# Arabidopsis thaliana DAR1 – Protein DA1-related 1

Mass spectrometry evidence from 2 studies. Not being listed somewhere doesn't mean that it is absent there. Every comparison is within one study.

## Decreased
- Arabidopsis thaliana plants | carbon starvation vs control with carbon, in atg5 knockout | 2-fold (n=4)
- Arabidopsis thaliana plants | carbon starvation vs control with carbon, in atg7 knockout | 1.9-fold (n=4)
- Arabidopsis thaliana plants | nitrogen starvation vs control with nitrogen, in atg7 knockout | 2.4-fold (n=4)
- Arabidopsis thaliana plants | nitrogen starvation vs control with nitrogen, in atg8 nine-gene mutant | 2.1-fold (n=4)

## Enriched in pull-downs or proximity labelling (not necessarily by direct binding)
- streptavidin pull-downs from roots of Arabidopsis thaliana seedlings fed biotin | CASP1-TurboID vs cytosolic TurboID | 19-fold (n=3)
- streptavidin pull-downs from roots of Arabidopsis thaliana seedlings fed biotin | CASP1-TurboID vs plasma membrane TurboID (SYP122) | 8-fold (n=3)